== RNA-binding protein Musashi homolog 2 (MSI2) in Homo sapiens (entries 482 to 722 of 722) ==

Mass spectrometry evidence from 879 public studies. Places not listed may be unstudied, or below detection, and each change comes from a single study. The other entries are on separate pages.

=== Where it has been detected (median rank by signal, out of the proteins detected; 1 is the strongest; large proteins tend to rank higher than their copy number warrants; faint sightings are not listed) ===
ML-2 cells  #3500 of 5800 (1 study)
THP-1 cells  #3700 of 6300 (4 studies, 930 to 4100)
QBI-293 cells  #3900 of 7000 (1 study)
PANC-1 cells  #4000 of 7200 (4 studies, 2300 to 4700)
Mono-Mac-6 cells  #3600 of 6000 (1 study)
lentoid bodies  #4400 of 8700 (1 study)
bronchial epithelial cells (Homo sapiens with Severe acute respiratory syndrome coronavirus 2)  #3400 of 5400 (1 study)
MV4-11 cells  #4000 of 7000 (4 studies, 2000 to 4600)
iPSC-derived astrocytes (Homo sapiens with JC polyomavirus)  #4100 of 7600 (1 study)
KM12L4a cells  #3600 of 5600 (1 study)
LPS141 cells  #3900 of 6600 (1 study)
head and neck squamous cell carcinoma tumor  #4600 of 9200 (1 study)
A673 cells  #3700 of 5900 (2 studies, 3500 to 3900)
A431 cells  #4300 of 7900 (1 study)
A375R cells  #3700 of 5600 (1 study)
kidney cortex  #3800 of 6200 (1 study)
RCC4 cells  #3900 of 6300 (1 study)
DKFZ-BT66 cells  #3700 of 5700 (1 study)
hTERT RPE-1 cells  #4300 of 7800 (2 studies, 3200 to 5500)
SK-MEL-147 cells  #4500 of 8000 (1 study)
OV231 cells  #4300 of 7200 (1 study)
U1 cells (Homo sapiens with Human immunodeficiency virus 1)  #4100 of 6400 (1 study)
A549 cells (Homo sapiens with Human adenovirus C serotype 5)  #3800 of 5600 (1 study)
GAMG cells  #4200 of 7000 (2 studies, 4100 to 4300)
KBM-7 cells  #4400 of 7500 (1 study)
dermal fibroblasts  #4000 of 5900 (3 studies, 3300 to 5600)
EGI-1 cells  #3900 of 5800 (1 study)
HCCLM3 cells  #4000 of 5800 (1 study)
choroid plexus organoids  #4100 of 6300 (1 study)
A-498 cells  #4500 of 7400 (1 study)
mesenchymal stem cells  #4600 of 7500 (1 study)
giant cell tumor of bone cells  #4500 of 7000 (1 study)
microglia  #4500 of 7200 (1 study)
jejunal mucosa  #4300 of 6400 (1 study)
BJ-5ta cells  #4400 of 6400 (1 study)
skin organoid epidermis  #4600 of 7100 (1 study)
BLM cells  #4900 of 7700 (1 study)
placenta barrier model  #4700 of 7200 (1 study)
osteosarcoma cells  #4700 of 7100 (1 study)
GSC456 glioblastoma stem cells  #4700 of 7000 (1 study)
thoracic aorta  #4600 of 6800 (1 study)
metastatic pancreatic ductal adenocarcinoma tumor  #4700 of 7000 (1 study)
trophectoderm-like cells  #5300 of 8600 (1 study)
NCI-H1975 cells  #5100 of 7900 (1 study)
NCI-H2030 cells  #5200 of 7900 (1 study)
OV81.2 cells  #5000 of 7200 (1 study)
foreskin fibroblasts  #5600 of 9000 (1 study)

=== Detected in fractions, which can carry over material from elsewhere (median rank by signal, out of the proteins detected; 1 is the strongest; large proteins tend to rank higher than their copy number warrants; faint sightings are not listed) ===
HEK293F cells, sucrose cushion pellet  #170 of 2000 (1 study)
HCT116 cells, nucleus  #570 of 2700 (1 study)
RPE1 cells, chromatin  #760 of 4600 (1 study)
substantia nigra, neuromelanin granules  #490 of 1800 (1 study)
U2OS cells, chromatin  #700 of 3100 (1 study)
HEK293F cells, cytosol  #700 of 2900 (1 study)
BLaER1 cells, chromatin  #910 of 4800 (1 study)
NGP cells, plasma membrane  #1000 of 5500 (1 study)
retina, RIPA buffer extract  #1000 of 4600 (1 study)
retina, lysis buffer extract  #1100 of 4400 (1 study)
HEK293T cells, microsomes  #1300 of 6400 (1 study)
spinal cord, synaptoneurosomes  #1200 of 5500 (1 study)
rhabdomyosarcoma cells, membranes  #1100 of 4500 (1 study)
HEK293 cells, chromatin  #1200 of 4500 (1 study)
fibroblasts, organelles (Homo sapiens with Murine respirovirus)  #1700 of 6700 (1 study)
SW480 cells, culture medium  #1500 of 5100 (1 study)
fibroblasts, organelles  #1800 of 6700 (1 study)
IMR-90 cells, insoluble fraction  #2000 of 7300 (1 study)

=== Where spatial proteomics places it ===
nucleus (UniProt gives cytoplasm)  U2OS cells, NCI-H1568 cells, NCI-H1975 cells, NCI-H2009 cells, NCI-H727 cells
high-density nucleosol, including ribosome  HCC827 cells, MCF7 cells, NCI-H322 cells, U251 cells

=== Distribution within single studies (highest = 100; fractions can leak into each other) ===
MCF7 cells 100, LCC2 cells 94, HCC1954 cells 75, HCC1569 cells 70, down to HCC1187 cells 30
MCF7 cells 100, HCC1419 cells 69, BT-20 cells 53, CAL-51 cells 49, down to SUM149PT cells 22
HCC1599 cells 100, HCC1937 cells 93, SUM185PE cells 78, HCC2157 cells 71, down to MDA-MB-231 cells 37
embryoid bodies 100, induced pluripotent stem cells 30, foreskin fibroblasts 27
HT-29 cells 100, RKO cells 72, induced pluripotent stem cells 52
embryoid bodies 100, embryonic stem cells 42, foreskin fibroblasts 36
embryoid bodies 100, foreskin fibroblasts 67, embryonic stem cells 57
Caki-2 cells 100, ACHN cells 17
RS4;11 cells 100, KG-1a cells 74, KG-1 cells 39, ME-1 cells 35, down to SIG-M5 cells 5
SK-MEL-1 cells 100, SH-4 cells 71, G-361 cells 56, A375 cells 53, down to RPMI-7951 cells 27
ALL-SIL cells 100, COG-LL-402h cells 97, COG-LL-319h cells 93, MHH-CALL-2 cells 89, down to COG-LL-356h cells 33
TT cells 100, COR-L24 cells 66, KYSE-270 cells 26, SU.86.86 cells 22
Jurkat cells 100, SK-N-AS cells 92, HEK293T cells 59, CAL-33 cells 33
HCT116 cells 100, HEK293T cells 85, U2OS cells 47, RPE1 cells 23
HepG2 cells 100, Huh7 cells 86, HuH-6 cells 82, PLC/PRF/5 cells 54, down to SNU-387 cells 8
SK-MEL-2 cells 100, MCF7 cells 92, LPS141 cells 73, Jurkat cells 67, down to NCI-H2030 cells 24
HPAC cells 100, MIA PaCa-2 cells 46, PANC-1 cells 44, Panc 10.05 cells 12, down to SW1990 cells 6
LNCaP cells 100, MCF7 cells 60, Jurkat cells 56, HepG2 cells 49, down to GAMG cells 12
HepG2 cells 100, Huh7 cells 85, Huh-6 cells 82, PLC/PRF/5 cells 54, down to SNU-387 cells 8
astrocytes membranes 100, GIN8 cells membranes 53, GIN28 cells membranes 49
fractions of neural stem cells: nucleus 100, whole 43, cytosol 29
fractions of HEK293T cells: microsomes 100, REEP5-positive ER membrane vesicles 49, whole 30
fractions of HEK293T cells: microsomes 100, SEC61b-positive ER membrane vesicles 69, whole 33

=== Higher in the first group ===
vemurafenib (24 h) vs untreated, in human A375 melanoma cells: 1.7-fold (n=3)
dexamethasone (1 µM, 48 h) vs untreated, in human A549 lung adenocarcinoma cells: 1.9-fold (n=4)
cisplatin vs dimethylformamide vehicle, in human A549 lung carcinoma cells: 1.6-fold (n=5)
PRDX6 knockdown vs control siRNA, in human A549 lung carcinoma cells: 5.2-fold (n=3)
HIV-1 and SARS-CoV-2 co-infection vs mock, in primary human brain astrocytes cultured from healthy cortical tissue: 1.3-fold (n=3)
triple-negative breast tumor vs matched adjacent non-tumor tissue, in surgically resected breast tissue from patients with triple-negative breast cancer: 1.9-fold (n=9)
day 25 vs day 0 of differentiation, in human cerebral organoids derived from stem cells: 1.9-fold (n=4)
day 43 vs day 0 of differentiation, in human cerebral organoids derived from stem cells: 1.5-fold (n=4)
day 70 vs day 0 of differentiation, in human cerebral organoids derived from stem cells: 1.5-fold (n=4)
day 120 vs day 0 of differentiation, in human cerebral organoids derived from stem cells: 1.5-fold (n=4)
primary colorectal cancer tumour vs normal colon tissue, in formalin-fixed paraffin-embedded tissue from colorectal cancer patients: 1.6-fold (n=16)
primary colorectal carcinoma vs normal adjacent mucosa, in colon tissue of patients with metastatic colorectal cancer: 2.6-fold (n=4)
embryoid bodies vs iPSCs, in embryoid bodies differentiated from human hi12 iPSCs vs human hi12 induced pluripotent stem cells: 3.3-fold (n=3)
embryoid body differentiation vs undifferentiated stem cells, in embryoid bodies differentiated from human H9 embryonic stem cells vs human H9 embryonic stem cells: 2.4-fold (n=3)
embryoid body differentiation vs undifferentiated stem cells, in embryoid bodies differentiated from human HS980 embryonic stem cells vs human HS980 embryonic stem cells: 1.7-fold (n=3)
doxycycline-induced EWSR1-FLI1 knockdown vs untreated, in human EW-7 Ewing sarcoma cells with doxycycline-inducible EWSR1-FLI1 shRNA: 1.6-fold (n=3)
gefitinib-resistant HCC827/GR vs parental HCC827, in human HCC827 lung adenocarcinoma cells: 2.1-fold (n=3)
Httex1 72Q vs Httex1 16Q, in urea-soluble insoluble fraction of human HEK293 cells transfected with huntingtin exon 1 constructs: 2.9-fold (n=3)
Inflachromene (5 days) vs untreated, in proliferative early-passage human IMR90 lung fibroblasts: 1.9-fold (n=3)
DMAG-17 (3 days) vs untreated, in proliferative early-passage human IMR90 lung fibroblasts: 1.6-fold (n=3)
induced hepatocytes vs iPSCs, both control, in induced hepatocytes differentiated from human iPSCs in culture vs human induced pluripotent stem cells: 1.7-fold (n=5)
Ngn2-induced neurons (18 days) vs hiPSCs, in human hiPSC-derived Ngn2-induced neurons vs human hiPSCs: 3.2-fold (n=2)
day 2 vs day 0 of neuronal differentiation, in H9 human embryonic stem cells differentiating into induced neurons by NGN2 induction: 1.3-fold (n=2)
day 4 vs day 0 of neuronal differentiation, in H9 human embryonic stem cells differentiating into induced neurons by NGN2 induction: 1.7-fold (n=2)
day 6 vs day 0 of neuronal differentiation, in H9 human embryonic stem cells differentiating into induced neurons by NGN2 induction: 2.4-fold (n=2)
day 8 vs day 0 of neuronal differentiation, in H9 human embryonic stem cells differentiating into induced neurons by NGN2 induction: 3.7-fold (n=2); this study has 2 more such comparisons
day 7 of neuronal induction vs undifferentiated iPSCs, in human iPSC-derived cells carrying doxycycline-inducible NGN2, cultured feeder-free: 2-fold (n=3)
day 14 of neuronal induction vs undifferentiated iPSCs, in human iPSC-derived cells carrying doxycycline-inducible NGN2, cultured feeder-free: 2.2-fold (n=3)
iPSC 201B7 vs parental dermal fibroblasts, in human induced pluripotent stem cells 201B7 vs human dermal fibroblasts HDF1388 in culture: 2.8-fold (n=3)
JC polyomavirus infection (day 14) vs mock infection, in small extracellular vesicles from the supernatant of human iPSC-derived astrocytes: 1.7-fold (n=4)
JC polyomavirus infection (day 21) vs mock infection, in small extracellular vesicles from the supernatant of human iPSC-derived astrocytes: 1.6-fold (n=4)
day 3 of neuronal differentiation vs undifferentiated iPSCs, in human KOLF2.1J iPSCs differentiated into neurons in culture: 2-fold (n=5)
day 7 of neuronal differentiation vs undifferentiated iPSCs, in human KOLF2.1J iPSCs differentiated into neurons in culture: 2.1-fold (n=5)
day 10 of neuronal differentiation vs undifferentiated iPSCs, in human KOLF2.1J iPSCs differentiated into neurons in culture: 1.7-fold (n=5)
day 3 vs day 0 of doxycycline-induced NGN3 differentiation, in human NGN3-inducible iPSC-derived neurons (NGN3m line) differentiated in culture: 1.8-fold (n=3)
day 5 vs day 0 of doxycycline-induced NGN3 differentiation, in human NGN3-inducible iPSC-derived neurons (NGN3m line) differentiated in culture: 2.8-fold (n=3)
day 5 vs day 3 of doxycycline-induced NGN3 differentiation, in human NGN3-inducible iPSC-derived neurons (NGN3m line) differentiated in culture: 1.5-fold (n=3)
RUNX1 depletion vs control, in RNA-crosslinked protein interphase (OOPS) from human KU812 cells: 5.2-fold (n=3)
hepatocellular carcinoma tumor vs adjacent non-tumor tissue, in liver tissue from patients with hepatocellular carcinoma: 1.8-fold (n=124)
liver metastasis vs normal adjacent colon mucosa, in liver tissue of patients with metastatic colorectal cancer vs colon tissue of patients with metastatic colorectal cancer: 2.1-fold (n=4)
lymphocyte-rich hepatocellular carcinoma vs adjacent normal tissue, in formalin-fixed paraffin-embedded liver tissue from patients with hepatocellular carcinoma: 2.2-fold (n=13)
lung tumor vs normal tumor-adjacent tissue, in lung tissue of non-small cell lung cancer patients: 2.2-fold (n=25)
large cell neuroendocrine carcinoma vs adenocarcinoma, in early-stage non-small cell lung cancer tumours: 1.5-fold (n=10)
human plasma-like medium vs conventional DMEM, both in 2D culture, in human MCF-7 breast cancer cells: 1.7-fold (n=4)
day 21 neural stem cells vs day 0 iPSCs, in 3D neural stem cell spheroids derived from human SBAD2 iPSCs by neural induction vs human SBAD2 induced pluripotent stem cells: 2.2-fold (n=5)
RMC-7977 (168 h) vs DMSO, in human PANC-1 pancreatic cancer cells: 1.6-fold (n=3)
pancreatoblastoma vs normal, in formalin-fixed paraffin-embedded pancreas tissue from people: 1.7-fold (n=9)
PC3 prostate cancer cells vs benign RWPE-1 cells, both in MEM, in human PC3 prostate cancer cells vs human RWPE-1 benign prostate epithelial cells: 1.6-fold (n=3)
palbociclib 6 days vs 2 days, in human RPE1 cells arrested in G1 with palbociclib: 1.5-fold (n=3)
palbociclib alone (enlarged) vs palbociclib plus Torin1 for 6 days, in human RPE1 cells arrested in G1 with palbociclib: 1.6-fold (n=3)
synovial sarcoma vs undifferentiated pleomorphic sarcoma, in formalin-fixed paraffin-embedded soft tissue sarcoma tumours from patients: 2-fold (n=8)
4 days vs 0 min of differentiation, in human pluripotent stem cells differentiating into cerebral organoids: 1.4-fold (n=4)
8 days vs 0 min of differentiation, in human pluripotent stem cells differentiating into cerebral organoids: 1.6-fold (n=4)
SW620 vs SW480 cells, in human SW620 colorectal adenocarcinoma cells vs human SW480 colorectal adenocarcinoma cells: 1.6-fold (n=3)
semantic dementia vs non-demented controls, in laser-microdissected grey matter of temporal cortex from human post-mortem brain: 1.8-fold (n=22)
2% DMSO vs N2B27 medium without DMSO, in human naive pluripotent stem cells differentiated in 2D culture toward trophectoderm: 1.6-fold
aging vs control, in human WI-38 fibroblast cells: 1.7-fold

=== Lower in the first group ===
BRAF-inhibitor-resistant A375R vs parental A375, both DMSO-treated, in BRAF-inhibitor-resistant human A375R melanoma cells selected with PLX4032 vs human A375 melanoma cells: 1.5-fold (n=4)
osteogenic induction for 14 days vs growth medium (day 0), mock control cells, in human ASC/TERT1 adipose-derived mesenchymal stem cells carrying an empty vector: 1.9-fold (n=3)
EBV infection (2 days) vs uninfected, in primary B cells isolated from human peripheral blood and cultured: 1.4-fold (n=3)
EBV infection (4 days) vs uninfected, in primary B cells isolated from human peripheral blood and cultured: 1.5-fold (n=3)
EBV infection (7 days) vs uninfected, in primary B cells isolated from human peripheral blood and cultured: 1.5-fold (n=3)
prototypic OROV BeAn infection vs mock, in brain organoids derived from human induced pluripotent stem cells: 1.8-fold (n=3)
alpha variant SARS-CoV-2 (7 days) vs not infected, in human Calu-3 lung adenocarcinoma cells: 1.3-fold (n=3)
differentiated cells vs stem cells, in differentiated epithelial cells of human colon organoids grown in vitro vs stem cells of human colon organoids grown in vitro: 1.5-fold (n=3)
STIL vs FOXJ1-negative epithelium, in laser-microdissected epithelial cells from human fallopian tube lesions and high-grade serous carcinoma: 1.9-fold (n=8)
p53 signature vs FOXJ1-negative epithelium, in laser-microdissected epithelial cells from human fallopian tube lesions and high-grade serous carcinoma: 1.6-fold (n=5)
invasive carcinoma vs FOXJ1-negative epithelium, in laser-microdissected epithelial cells from human fallopian tube lesions and high-grade serous carcinoma: 1.8-fold (n=6)
BRG1 knockout after 8 months vs early time point, in human HCT116 colorectal cancer cells: 1.6-fold (n=2)
MG132 vs DMSO in complete medium, in human HEK293T cells: 1.7-fold (n=4)
MG132 vs DMSO in cysteine-free medium, in human HEK293T cells: 1.7-fold (n=4)
14 days on 2D polystyrene vs day 0, in CD34-positive hematopoietic stem cells from mobilized peripheral blood of healthy donors, expanded in vitro: 2-fold (n=4)
14 days on 3D PDMS scaffolds vs day 0, in CD34-positive hematopoietic stem cells from mobilized peripheral blood of healthy donors, expanded in vitro: 2-fold (n=4)
50 µM mitragynine (24 h) vs DMSO vehicle, in human HT-29 colorectal adenocarcinoma cells: 1.9-fold (n=5)
day 17 of differentiation vs day 0, in human induced pluripotent stem cells differentiated into keratinocytes in culture: 1.9-fold (n=5)
basal-out suspension culture vs Matrigel culture, both in differentiation medium for 6 days, in human jejunal enteroids derived from adult stem cells: 1.9-fold (n=4)
apical-out suspension culture vs Matrigel culture, both in differentiation medium for 6 days, in human jejunal enteroids derived from adult stem cells: 1.6-fold (n=4)
chronic BRAF-inhibitor resistant vs parental, both DMSO-treated, in human K029A melanoma cells: 5.1-fold (n=3)
ATP6V1E1 knockdown vs non-targeting control, in lysosomes isolated by Lyso-IP from human K562 CRISPRi cells (total lysosomal extract): 1.5-fold (n=3)
imatinib-resistant ImR vs parental K562, both drug-free, in human K562 chronic myeloid leukemia cells and their imatinib-resistant derivative ImR: 1.4-fold (n=4)
day 34 vs day 22 of differentiation, in kidney organoids differentiated from human induced pluripotent stem cells: 1.7-fold (n=3)
hepatocellular carcinoma vs intrahepatic cholangiocarcinoma on normal liver, in fresh-frozen tumour tissue from patients with liver or bile duct cancers: 1.9-fold (n=6)
STARD7 shRNA knockdown vs control shRNA, in human MCF7 breast cancer cells: 1.8-fold (n=3)
3T3-L1A-derived extracellular vesicles (2 µg/ml, 48 h) vs untreated, in human MCF-7 breast cancer cells: 1.7-fold (n=9)
radioresistant vs parental (radiosensitive), in human MDA-MB-231 triple-negative breast cancer cells: 1.9-fold (n=3)
day 59 duct-like organoids vs day 13 pancreatic progenitors, in pancreatic cells differentiated in vitro from human embryonic stem cell line HUES8: 1.5-fold (n=3)
long-term zinc treatment vs untreated, in human PC-3 prostate cancer cells: 2.7-fold (n=3)
signet ring carcinoma cells vs non-cancerous epithelial cells, in laser-microdissected cells from formalin-fixed prostate tissue of a patient with signet ring cell carcinoma: 2.2-fold (n=3)
FT671 vs DMSO, undifferentiated, in human SH-SY5Y neuroblastoma cells: 1.7-fold (n=3)
500 nM decitabine vs untreated, in human SKOV3-IP1 ovarian cancer cells: 1.6-fold (n=3)
MZ1-resistant vs parental, in human SUM159 breast cancer cells: 2.3-fold (n=4)
temozolomide for 6 days vs untreated, in human U251 glioblastoma cells under continuous temozolomide treatment: 1.7-fold (n=5)

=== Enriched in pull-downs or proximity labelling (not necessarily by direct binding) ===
TRIM25-R54P vs no TRIM25 (knockout), 32 h after Sindbis virus infection, in TRIM25 co-immunoprecipitations from TRIM25-knockout human 293T cells with doxycycline-inducible TRIM25: 4.9-fold (n=3)
2'MOE phosphorothioate SSO pull-down vs beads alone, in streptavidin bead pull-downs from lysates of differentiated human KM571 muscle cells: quantified only in 2'MOE SSO (n=3)
HNRNPU pull-down vs rabbit IgG control, in neural cells differentiated for 28 days from human induced pluripotent stem cell-derived neuroepithelial stem cells: quantified only in Day 28 HNRNPU IP (n=2)
ADAR1 p110 wild-type bait vs GFP control bait, no interferon, in tagged-bait pull-downs from human Flp-In T-REx 293 cells: 43-fold (n=3)
ADAR1 p150 wild-type bait vs GFP control bait, no interferon, in tagged-bait pull-downs from human Flp-In T-REx 293 cells: 17-fold (n=2)
ADAR1 p150 EAA mutant bait vs GFP control bait, no interferon, in tagged-bait pull-downs from human Flp-In T-REx 293 cells: 4.2-fold (n=3)
RBM42-APEX2 pull-down vs parental control without APEX2, both etoposide-treated, in streptavidin pull-downs of biotinylated nuclear proteins from human HCT116 cells: quantified only in RBM42-APEX2 etoposide (n=3)
anti-IGF2BP3 pull-down vs control IgG, DMSO vehicle, in anti-IGF2BP3 or control IgG immunoprecipitates from human HCT116 cells: quantified only in IGF2BP3 DMSO (n=3)
anti-IGF2BP3 pull-down vs control IgG, tunicamycin, in anti-IGF2BP3 or control IgG immunoprecipitates from human HCT116 cells: quantified only in IGF2BP3 tunicamycin (n=3)
ZCCHC4-GFP pull-down vs GFP alone, in anti-GFP pull-downs from human HEK293 cells expressing ZCCHC4-GFP vs anti-GFP pull-downs from human HEK293 cells expressing GFP: 3-fold (n=6)
Strep-TDP-43 pull-down vs untagged TDP-43 control, in Strep-Tactin pull-downs from TDP-43 knockout human HEK293 cells expressing wild-type TDP-43: 8.3-fold (n=3)
wild-type TTP-APEX2 pull-down vs GFP-APEX2 pull-down, in streptavidin pull-downs of APEX2-labelled proteins from human HEK293 cells expressing APEX2-fused constructs: 5.2-fold (n=3)
wild-type eGFP-FUS co-IP vs FLAG-eGFP control co-IP, in anti-GFP co-IPs from human HEK293T cells expressing eGFP-tagged proteins: quantified only in WT FUS (n=3)
P525L eGFP-FUS co-IP vs FLAG-eGFP control co-IP, in anti-GFP co-IPs from human HEK293T cells expressing eGFP-tagged proteins: quantified only in P525L FUS (n=3)
wild-type TTP-APEX2 pull-down vs GFP-APEX2 control, in streptavidin pull-downs of APEX2-labelled proteins from doxycycline-induced human HEK293T cells expressing APEX2 fusion constructs: 4.7-fold (n=3)
HA-PRRC2B long pull-down vs HA-mCherry control, in anti-HA pull-downs from human HEK293T cells transiently expressing HA-tagged proteins: quantified only in PRRC2B long (n=4)
Pt1 RNA bait pull-down vs scrambled RNA bait pull-down, in RNA bait pull-downs on oligo(dT) beads from human HEK293T cell lysate: 2.2-fold (n=3)
single-stranded DNA oligomer 033 pull-down vs beads only, in lysates of interferon-treated, differentiated HBV-replicating HepG2H1.3 cells, pulled down with streptavidin beads: 46-fold (n=4)
single-stranded DNA oligomer 034 pull-down vs beads only, in lysates of interferon-treated, differentiated HBV-replicating HepG2H1.3 cells, pulled down with streptavidin beads: 810-fold (n=4)
single-stranded DNA oligomer 035 pull-down vs beads only, in lysates of interferon-treated, differentiated HBV-replicating HepG2H1.3 cells, pulled down with streptavidin beads: 260-fold (n=4)
double-stranded DNA oligomer 034 pull-down vs beads only, in lysates of interferon-treated, differentiated HBV-replicating HepG2H1.3 cells, pulled down with streptavidin beads: 260-fold (n=4)
HBc-HA pull-down vs empty vector control pull-down, in anti-HA pull-downs from human HepG2-NTCP cells transfected with empty vector or HA-tagged hepatitis B virus core protein: quantified only in HBc-HA (n=3)
HA-tagged IGF2BP2 pull-down vs empty-vector control pull-down, mock-infected, in anti-HA pull-downs from human Huh7.5 hepatoma cells: quantified only in IGF2BP2 mock (n=5)
HA-tagged IGF2BP2 pull-down vs empty-vector control pull-down, Zika virus-infected, in anti-HA pull-downs from human Huh7.5 hepatoma cells: quantified only in IGF2BP2 ZIKV (n=5)
cZNF292 circRNA probe pull-down vs control probe pull-down, in 2'O-Me RNA antisense affinity purifications from human umbilical vein endothelial cells (HUVEC) lysates: 2.1-fold (n=8)
probe BG135 pull-down vs control beads, in streptavidin bead pull-downs from lysate of human INA-6 myeloma cells: 2.6-fold (n=3)
probe BG137 pull-down vs control beads, in streptavidin bead pull-downs from lysate of human INA-6 myeloma cells: 11-fold (n=3)
probe BG138 pull-down vs control beads, in streptavidin bead pull-downs from lysate of human INA-6 myeloma cells: 4.1-fold (n=3)
ERα BAR vs no-primary-antibody control, in BAR pull-downs from human MCF7 cells: 3.2-fold (n=3)
TMEM9B-AS1 RNA pull-down vs negative control RNA pull-down, in RNA pull-downs from differentiated primary human skeletal muscle myotubes: quantified only in TMEM9B-AS1 RNA (n=3)
anti-BOLL pull-down vs IgG control pull-down, in immunoprecipitates from oocyte-like cells differentiated from human H9 embryonic stem cells with BMP4 and BOLL overexpression: quantified only in anti-BOLL (n=2)
UV crosslinked vs non-crosslinked, in RNA-binding protein eRIC pull-downs from cultured patient-derived human osteosarcoma cells: 10-fold (n=8)
5' triphosphate ssRNA vs 5' hydroxyl ssRNA, in nucleic acid affinity pull-downs from lysates of human THP-1 cells: 11-fold (n=3)
5' cap ssRNA vs 5' hydroxyl ssRNA, in nucleic acid affinity pull-downs from lysates of human THP-1 cells: 2.6-fold (n=3)
5' cap0 ssRNA vs 5' hydroxyl ssRNA, in nucleic acid affinity pull-downs from lysates of human THP-1 cells: 4.4-fold (n=3)
5' cap1 ssRNA vs 5' hydroxyl ssRNA, in nucleic acid affinity pull-downs from lysates of human THP-1 cells: 8.8-fold (n=3)
5' cap0 dsRNA vs 5' hydroxyl dsRNA, in nucleic acid affinity pull-downs from lysates of human THP-1 cells: 2.5-fold (n=4)
G3BP1-APEX vs NES-APEX pull-down, both with QUMA-1 and arsenate stress, in streptavidin pull-downs of APEX-biotinylated proteins from tetracycline-induced human U2OS cells under sodium arsenate stress: 3.2-fold (n=4)

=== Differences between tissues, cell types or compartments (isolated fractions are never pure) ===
nucleus vs cytosol, resting cells, in Homo sapiens CD4+ T cells: 1.6-fold higher (n=3)
isolated cerebral vessels vs bulk cortical tissue, in cortical brain tissue of healthy adult humans: 2.1-fold higher (n=4)
cortical plate vs ventricular zone, in microdissected layers of human developing neocortex: 2.3-fold lower (n=4, technical repeats)
nucleus vs cytoplasm in mock-infected cells, in Homo sapiens cultured cells: 9.6-fold higher (n=4)
FOXJ1-positive vs FOXJ1-negative epithelium, in laser-microdissected epithelial cells from human fallopian tube lesions and high-grade serous carcinoma: 1.5-fold higher (n=25)
nuclear vs cytoplasmic fraction, mock-infected, in Homo sapiens foreskin fibroblasts: 2.3-fold higher (n=3)
immortalized HCMEC/D3 cells vs primary HBMVEC, in Homo sapiens: 1.7-fold higher (n=3)
nuclear fraction vs cytoplasmic fraction, in Homo sapiens HEK293F cells: 2.5-fold higher (n=4)
microsomes vs cell lysate, in human HEK293T cells expressing cleavable epitope-tagged REEP5: 3.1-fold higher (n=3)
microsomes vs cell lysate, in human HEK293T cells expressing cleavable epitope-tagged SEC61b: 2.9-fold higher (n=3)
HepG2 cells vs PH5CH hepatocytes, in Homo sapiens: 5.3-fold higher (n=3)
HT-29 cells vs iPSCs, in Homo sapiens: 1.9-fold higher (n=3)
HUVECs vs iPSCs, in Homo sapiens: 2.2-fold lower (n=3)
hiPS cells vs HEK293 cells, both carrying inducible KRAB-dCas9, in Homo sapiens: 2.5-fold lower (n=3)
MCF-7 vs HEK293 cells, in Homo sapiens: 2.8-fold higher (n=3)
nucleus vs whole cell input, in human neural stem cells: 2.2-fold higher (n=4)
nucleus vs cytosol, in human neural stem cells: 3-fold higher (n=4)
hSYN1::dTomato+ neurons vs SOX2::EGFP+ progenitors at day 90, in Homo sapiens: 1.6-fold lower (n=3)
hSYN1::dTomato+ neurons vs SOX2::EGFP+ progenitors at day 120, in Homo sapiens: 1.4-fold lower (n=3)
islets vs exocrine tissue, non-pregnant, in Homo sapiens: 1.8-fold higher (n=6)

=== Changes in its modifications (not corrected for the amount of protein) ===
S6 phosphorylation (Q96DH6): monkeypox virus infection (24 h) vs mock, in human foreskin fibroblast HFF-1 cells: quantified only in MPXV 24 h (n=5)